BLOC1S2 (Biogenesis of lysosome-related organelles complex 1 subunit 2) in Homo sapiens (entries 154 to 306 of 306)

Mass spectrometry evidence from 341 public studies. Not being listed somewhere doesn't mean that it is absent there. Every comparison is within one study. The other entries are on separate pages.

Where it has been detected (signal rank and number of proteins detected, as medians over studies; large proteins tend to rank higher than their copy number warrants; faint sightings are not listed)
- SK-N-BE(2) cells — rank 3500 of 6000 (1 study)
- OV81.2 cells — rank 3800 of 7200 (1 study)
- breast — rank 3800 of 7300 (1 study)
- LP-1 cells — rank 4100 of 8100 (1 study)
- enteroids — rank 3600 of 6300 (1 study)
- RPMI-8226 cells — rank 3600 of 6200 (2 studies, 2800 to 4300)
- embryonic stem cells — rank 4300 of 9000 (3 studies, 2700 to 5800)
- SW620 cells — rank 4000 of 7900 (1 study)
- liver sinusoidal endothelial cells — rank 3800 of 6800 (1 study)
- PC-3 cells — rank 3800 of 7000 (2 studies, 3300 to 4300)
- DLD-1 cells — rank 4400 of 9300 (2 studies, 3800 to 5000)
- jejunal mucosa — rank 3700 of 6400 (1 study)
- CD34+ hematopoietic stem/progenitor cells — rank 3800 of 7000 (1 study)
- oral squamous cell carcinoma — rank 3100 of 4600 (1 study)
- HMy2.C1R cells — rank 4100 of 7700 (1 study)
- SaOS-2 cells — rank 3400 of 5400 (2 studies, 2500 to 4400)
- Huh7 cells — rank 4200 of 8200 (3 studies, 2700 to 4300)
- iPSC-derived cardiomyocytes — rank 4900 of 11000 (1 study)
- induced neurons — rank 3900 of 6800 (2 studies, 3700 to 4000)
- colon cancer cells — rank 3700 of 6100 (1 study)
- SW480 cells — rank 4300 of 8500 (3 studies, 3500 to 5500)
- Caco-2 cells (Homo sapiens with Severe acute respiratory syndrome coronavirus 2) — rank 3300 of 4900 (1 study)
- mesenchymal stem cells — rank 4100 of 7500 (1 study)
- neural progenitor cells — rank 4100 of 7500 (2 studies, 4000 to 4200)
- luminal progenitor cells — rank 3600 of 5800 (1 study)
- DKFZ-BT40 cells — rank 3600 of 5600 (1 study)
- U1 cells (Homo sapiens with Human immunodeficiency virus 1) — rank 3900 of 6400 (1 study)
- T24 cells — rank 3700 of 5700 (3 studies, 860 to 3800)
- hepatic stellate cells — rank 3900 of 6400 (1 study)
- Caco-2 cells — rank 3800 of 6000 (2 studies, 3400 to 4200)
- A-498 cells — rank 4200 of 7400 (1 study)
- BJ-5ta cells — rank 3900 of 6400 (1 study)
- pancreatic neuroendocrine neoplasm — rank 4100 of 7000 (1 study)
- cholangiocytes — rank 4300 of 7500 (1 study)
- TT cells — rank 4500 of 8100 (1 study)
- cerebral organoids — rank 4300 of 7500 (3 studies, 3700 to 5300)
- JeKo-1 cells — rank 3800 of 5500 (1 study)
- A375 cells — rank 4600 of 8100 (3 studies, 4400 to 4900)
- KM12 cells — rank 4200 of 6700 (1 study)
- cultured cancer cells — rank 4600 of 8300 (1 study)
- white matter — rank 4200 of 6900 (1 study)
- Ramos cells — rank 4100 of 6600 (1 study)
- U937 cells — rank 4100 of 6400 (3 studies, 1200 to 4500)
- SD-1 cells — rank 3900 of 5700 (1 study)
- RS4;11 cells — rank 3900 of 5800 (1 study)
- HT-29 cells — rank 4900 of 9100 (3 studies, 3800 to 5100)
- OCI-Ly1 cells — rank 4600 of 7900 (1 study)
- A549 cells (Homo sapiens with Human adenovirus C serotype 5) — rank 3900 of 5600 (1 study)
- OV231 cells — rank 4400 of 7200 (1 study)
- iPSC-derived myoblasts — rank 4000 of 5700 (1 study)
- T-ALL cells — rank 4500 of 7500 (1 study)
- prostate cancer cells — rank 5200 of 9600 (1 study)
- induced pluripotent stem cells — rank 5000 of 8700 (4 studies, 1700 to 5500)
- 1321N1 cells — rank 5500 of 11000 (1 study)
- iPSC-derived dopaminergic neurons — rank 5000 of 8800 (1 study)
- dermal microvascular endothelial cells — rank 4300 of 6500 (1 study)
- cancer cell lines — rank 4600 of 7300 (1 study)
- cervical squamous cell carcinoma cells — rank 4300 of 6300 (1 study)
- valve interstitial cells — rank 4700 of 7600 (1 study)
- medulloblastoma — rank 4900 of 8200 (1 study)
- lentoid bodies — rank 5100 of 8700 (1 study)
- prefrontal cortex — rank 5100 of 8500 (1 study)
- organotypic epidermis — rank 4500 of 6700 (1 study)
- medulloblastoma tumor — rank 5000 of 8300 (1 study)
- HT-1080 cells — rank 4600 of 6900 (2 studies, 3500 to 5700)
- fibroblasts — rank 4800 of 7600 (1 study)
- TEX cells — rank 4600 of 6800 (1 study)
- COR-L24 cells — rank 5200 of 8500 (1 study)
- kidney tubular epithelial cells — rank 5500 of 9200 (1 study)
- retinal pigment epithelium — rank 4900 of 7100 (1 study)
- SNU-C5 cells — rank 5200 of 8000 (1 study)
- foreskin fibroblasts — rank 5600 of 9000 (1 study)
- NALM-6 cells — rank 5300 of 8100 (1 study)
- iPSC-derived neural cells — rank 5400 of 8300 (1 study)
- T-REx-293 cells — rank 5700 of 8900 (1 study)
- hTERT RPE-1 cells — rank 5300 of 7800 (2 studies, 4900 to 5700)
- SNU-C5 cells (Homo sapiens with Escherichia coli) — rank 5800 of 9100 (1 study)
- embryoid bodies — rank 5900 of 9500 (1 study)
- LS180 cells — rank 6500 of 11000 (1 study)
- SK-MEL-28 cells — rank 6600 of 11000 (1 study)
- HEK293 Flp-In cells — rank 5900 of 8400 (1 study)

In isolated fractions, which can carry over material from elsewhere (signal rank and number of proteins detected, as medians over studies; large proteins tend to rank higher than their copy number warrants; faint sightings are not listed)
- HEK293T cells, lysosomes — rank 700 of 2700 (1 study)
- NB-EBC1 cells, plasma membrane — rank 1100 of 5000 (1 study)
- K562 cells, lysosomes — rank 1000 of 3700 (1 study)
- A549 cells, late endosomes (Homo sapiens with Influenza A virus) — rank 2000 of 7200 (1 study)

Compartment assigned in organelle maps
- cytosol, including cytoskeleton — HCC827 cells, NCI-H322 cells, U251 cells
- cytosol — NCI-H1568 cells, NCI-H2009 cells

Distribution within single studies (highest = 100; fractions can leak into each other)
- haematopoietic and lymphoid cancer cell lines 100, prostate cancer cell lines 80, large intestine cancer cell lines 60, breast cancer cell lines 60, down to thyroid cancer cells 29
- T47D cells 100, CAL-51 cells 90, MCF7 cells 83, HCC1419 cells 76, down to BT-20 cells 57
- Kupffer cells 100, hepatic stellate cells 56, liver sinusoidal endothelial cells 52, hepatocytes 8
- COG-LL-394h cells 100, TALL-104 cells 92, MN-60 cells 86, COG-LL-355h cells 80, down to 697 cells 41
- fractions of neural stem cells: cytosol 100, whole 86, nucleus 37

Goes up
- vemurafenib (24 h) vs untreated, in human A375 melanoma cells: 1.8-fold (n=3)
- conversion into adipocyte-like cells vs non-converted fibroblasts, in normal human dermal fibroblasts cultured in vitro: 2.6-fold (n=6)
- cerebral amyloid angiopathy vs non-demented controls (Braak 0-3), in frontal cortex tissue homogenates from human donors: 1.6-fold (n=5)
- ATP5MG-tFT expression vs no fusion protein, in human HEK293 Flp-In T-REx cells: quantified only in ATP5MG-tFT (n=4)
- cPDS vs untreated, in human HEK293T cells: 1.5-fold (n=5)
- elesclomol with CuCl2 vs vehicle (DMSO), in human HT-1080 fibrosarcoma cells: 1.4-fold (n=3)
- Inflachromene (5 days) vs untreated, in proliferative early-passage human IMR90 lung fibroblasts: quantified only in Inflachromene (n=3)
- Ngn2-induced neurons (18 days) vs hiPSCs, in human hiPSC-derived Ngn2-induced neurons vs human hiPSCs: 3.9-fold (n=2)
- day 4 vs day 0 of neuronal differentiation, in H9 human embryonic stem cells differentiating into induced neurons by NGN2 induction: 1.3-fold (n=2)
- day 6 vs day 0 of neuronal differentiation, in H9 human embryonic stem cells differentiating into induced neurons by NGN2 induction: 1.4-fold (n=2)
- day 8 vs day 0 of neuronal differentiation, in H9 human embryonic stem cells differentiating into induced neurons by NGN2 induction: 1.7-fold (n=2)
- day 10 vs day 0 of neuronal differentiation, in H9 human embryonic stem cells differentiating into induced neurons by NGN2 induction: 1.6-fold (n=2)
- day 12 vs day 0 of neuronal differentiation, in H9 human embryonic stem cells differentiating into induced neurons by NGN2 induction: 1.7-fold (n=2)
- day 7 of neuronal induction vs undifferentiated iPSCs, in human iPSC-derived cells carrying doxycycline-inducible NGN2, cultured feeder-free: 2-fold (n=3)
- day 14 of neuronal induction vs undifferentiated iPSCs, in human iPSC-derived cells carrying doxycycline-inducible NGN2, cultured feeder-free: 1.9-fold (n=3)
- day 11 of differentiation vs day 0 iPSCs, in human Ff-I01 iPSCs differentiated into hepatocyte-like cells in 2D culture: 1.5-fold (n=3)
- day 13 of differentiation vs day 0 iPSCs, in human Ff-I01 iPSCs differentiated into hepatocyte-like cells in 2D culture: 1.6-fold (n=3)
- day 17 of differentiation vs day 0 iPSCs, in human Ff-I01 iPSCs differentiated into hepatocyte-like cells in 2D culture: 2.2-fold (n=2)
- day 21 of differentiation vs day 0 iPSCs, in human Ff-I01 iPSCs differentiated into hepatocyte-like cells in 2D culture: 1.9-fold (n=3)
- 100 nM CG-428 (6 h) vs DMSO, in human KM-12 colorectal cancer cells: 2.2-fold (n=3)
- FGF2 (24 h) vs control, in human MCF-7 breast cancer cells: 1.9-fold (n=3)
- FGF4 (24 h) vs control, in human MCF-7 breast cancer cells: 1.6-fold (n=3)
- crenolanib plus HPI-1 combination vs DMSO control, in human MOLM-14 acute myeloid leukemia cells: 1.3-fold (n=3)
- 10 µM TBBPA vs DMSO (8 days), in in vitro differentiated human SGBS adipocytes: 2.2-fold (n=4)
- 10 µM TBBPS vs DMSO (8 days), in in vitro differentiated human SGBS adipocytes: 2.6-fold (n=4)
- 10 µM TCBPA vs DMSO (8 days), in in vitro differentiated human SGBS adipocytes: 1.8-fold (n=4)
- 10 µM TCBPS vs DMSO (8 days), in in vitro differentiated human SGBS adipocytes: 1.6-fold (n=4)
- differentiated vs undifferentiated, wild type, in human SH-SY5Y neuroblastoma cells: 1.6-fold (n=3)
- PMA-differentiated M0 macrophages vs undifferentiated THP-1 monocytes, in PMA-differentiated human THP-1 macrophages vs human THP-1 cells: 2.2-fold (n=3)
- temozolomide for 6 days vs untreated, in human U251 glioblastoma cells under continuous temozolomide treatment: 2.1-fold (n=5)
- Nutlin-3a (24 h) vs DMSO, in parental cells, in human U2OS osteosarcoma cells: 1.6-fold (n=10)

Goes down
- EBV infection (2 days) vs uninfected, in primary B cells isolated from human peripheral blood and cultured: 1.3-fold (n=3)
- EBV infection (4 days) vs uninfected, in primary B cells isolated from human peripheral blood and cultured: 1.8-fold (n=3)
- EBV infection (7 days) vs uninfected, in primary B cells isolated from human peripheral blood and cultured: 1.9-fold (n=3)
- EBV infection (14 days) vs uninfected, in primary B cells isolated from human peripheral blood and cultured: 2-fold (n=3)
- ancestral SARS-CoV-2 (7 days) vs not infected, in human Calu-3 lung adenocarcinoma cells: 1.6-fold (n=3)
- alpha variant SARS-CoV-2 (7 days) vs not infected, in human Calu-3 lung adenocarcinoma cells: 1.6-fold (n=3)
- LYSET knockout vs wild type, in lysosomes purified from human HEK293T cells: 2.7-fold (n=3)
- day 11 vs day 7 of culture, in human hematopoietic stem cells cultured ex vivo: quantified only in Day 7 (n=4)
- iPSC 201B7 vs parental dermal fibroblasts, in human induced pluripotent stem cells 201B7 vs human dermal fibroblasts HDF1388 in culture: 1.8-fold (n=3)
- basal-out suspension culture vs Matrigel culture, both in differentiation medium for 6 days, in human jejunal enteroids derived from adult stem cells: 1.9-fold (n=4)
- ATP6V1E1 knockdown vs non-targeting control, in lysosomes isolated by Lyso-IP from human K562 CRISPRi cells (total lysosomal extract): 1.8-fold (n=3)
- 48 h after enzymatic dissociation vs undissociated monolayer, in human induced pluripotent stem cell-derived retinal pigment epithelium monolayers: 1.4-fold (n=3)
- 500 nM decitabine vs untreated, in human SKOV3-IP1 ovarian cancer cells: 2-fold (n=3)

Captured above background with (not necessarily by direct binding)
- V5-BORCS8 pull-down vs V5-EGFP pull-down, both without IFNα, in anti-V5 pull-downs from human A549 cells expressing doxycycline-induced V5-tagged proteins: quantified only in BORCS8 mock (n=2)
- IL-12alpha co-IP vs empty vector, both UV-irradiated, in co-immunoprecipitates from transfected human cells: 5.2-fold (n=3)
- IL-23alpha co-IP vs empty vector, both UV-irradiated, in co-immunoprecipitates from transfected human cells: 5.7-fold (n=3)
- Sid bait pull-down vs resin without bait, monensin-treated cells, in Sid-bait resin pull-downs from human cultured cells: quantified only in monensin, Sid (n=3)
- nsp1-BioID2 pull-down vs BioID2-HA control pull-down, in streptavidin pull-downs of biotinylated proteins from human HEK293 cells expressing BioID2 fusions: quantified only in nsp1-BioID2 (n=2)
- TurboID-TMEM192 vs cytosolic TurboID-NES, both after starvation and replenishment, in streptavidin pull-downs of biotinylated proteins from human Flp-In T-REx 293 cells expressing TurboID fusions: quantified only in TMEM192 replenished (n=3)
- APEX2-HspB2 with equimolar HspB3 vs APEX2-NLS control, in streptavidin pull-downs of biotinylated proteins from human HEK293T cells: quantified only in HspB2 + HspB3 equimolar (n=2)
- lysosomal APEX2 (LAMP1) vs cytosolic APEX2 (NES), in streptavidin pull-downs of APEX2-biotinylated proteins from human HEK293T cells: 3.4-fold (n=3)
- late endosome/lysosome APEX2 (LAMTOR1) vs cytosolic APEX2 (NES), in streptavidin pull-downs of APEX2-biotinylated proteins from human HEK293T cells: 2.8-fold (n=3)
- EMC1-myc (Bpa variants) pull-down vs empty vector control, in anti-myc pull-downs from human HEK293T cells: 5-fold (n=4)

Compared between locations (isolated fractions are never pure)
- late vs early endosomes, infected without amphotericin B, in Homo sapiens A549 cells: 3.7-fold higher (n=3)
- immortalized HCMEC/D3 cells vs primary HBMVEC, in Homo sapiens: 5-fold higher (n=3)
- hepatic stellate cells vs hepatocytes, in Homo sapiens: 5.5-fold higher (n=3)
- HepG2 cells vs PH5CH hepatocytes, in Homo sapiens: 2.6-fold lower (n=3)
- liver sinusoidal endothelial cells vs hepatocytes, in Homo sapiens: 5.8-fold higher (n=3)
- nucleus vs whole cell input, in human neural stem cells: 2.4-fold lower (n=4)
- nucleus vs cytosol, in human neural stem cells: 2.6-fold lower (n=4)